# Sus scrofa single-pass membrane protein with aspartate rich tail 1 (SMDT1)

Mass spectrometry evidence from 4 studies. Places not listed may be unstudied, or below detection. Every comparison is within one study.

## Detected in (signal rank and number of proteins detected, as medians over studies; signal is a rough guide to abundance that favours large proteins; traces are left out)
pancreatic ductal organoids | rank 2500 of 8300 (1 study)
longissimus dorsi muscle | rank 2300 of 5100 (1 study)
pancreas | rank 4000 of 6900 (1 study)
pituitary gland | rank 4300 of 6400 (1 study)

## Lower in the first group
6 months vs 0 months old, large-body Lijiang pigs, in longissimus dorsi muscle of large-body Lijiang pigs: 1.7× (n=3)
6 months vs 0 months old, small-body Lijiang pigs, in longissimus dorsi muscle of small-body Lijiang pigs: 1.7× (n=3)